== Saccharomyces cerevisiae Protein AFR1 (AFR1) [P33304] ==

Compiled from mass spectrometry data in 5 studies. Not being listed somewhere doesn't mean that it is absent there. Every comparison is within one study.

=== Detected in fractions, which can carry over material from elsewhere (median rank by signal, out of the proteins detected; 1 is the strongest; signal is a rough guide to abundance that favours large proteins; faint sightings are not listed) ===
cultured cells, chromatin	no. 480 of 4300 (2 studies, 410 to 540)

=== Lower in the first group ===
Zeocin vs untreated, in wild-type cells [chromatin fraction of alpha-factor G1-arrested Saccharomyces cerevisiae cells]: 1.6x (n=3)
Zeocin vs untreated, in arp8 deletion cells [whole-cell extract of alpha-factor G1-arrested Saccharomyces cerevisiae cells]: 1.3x (n=3)
nocodazole mitotic arrest (90 min) vs early S-phase (30 min) after release from G1 [W303 Saccharomyces cerevisiae cells synchronized in G1 with alpha factor and released]: 1.5x (n=3)

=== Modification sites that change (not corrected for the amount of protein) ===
S24 phosphorylation (P33304): nitrogen starvation vs exponential growth, wild type [Saccharomyces cerevisiae wild-type cells grown in synthetic dextrose complete medium]: 5.6x lower (n=6)
S472 phosphorylation (P33304): nocodazole mitotic arrest (90 min) vs early S-phase (30 min) after release from G1 [W303 Saccharomyces cerevisiae cells synchronized in G1 with alpha factor and released]: 2.1x lower (n=3)
S526 phosphorylation (P33304): rapamycin for 1 h vs untreated, in npr1 deletion cells [Saccharomyces cerevisiae cells grown in synthetic dextrose complete medium]: 1.9x higher (n=3)
S526 phosphorylation (P33304): nocodazole mitotic arrest (90 min) vs early S-phase (30 min) after release from G1 [W303 Saccharomyces cerevisiae cells synchronized in G1 with alpha factor and released]: 1.9x lower (n=3)
S526 phosphorylation (P33304): nitrogen starvation vs exponential growth, wild type [Saccharomyces cerevisiae wild-type cells grown in synthetic dextrose complete medium]: 3.1x lower (n=6)
S79 phosphorylation (P33304): rim15 deletion vs wild type, both treated with rapamycin for 1 h [Saccharomyces cerevisiae cells grown in synthetic dextrose complete medium]: 4x lower (n=3)
S79 phosphorylation (P33304): rapamycin for 1 h vs untreated, in npr1 deletion cells [Saccharomyces cerevisiae cells grown in synthetic dextrose complete medium]: 2.3x higher (n=3)
S79 phosphorylation (P33304): nitrogen starvation vs exponential growth, wild type [Saccharomyces cerevisiae wild-type cells grown in synthetic dextrose complete medium]: 2.8x lower (n=6)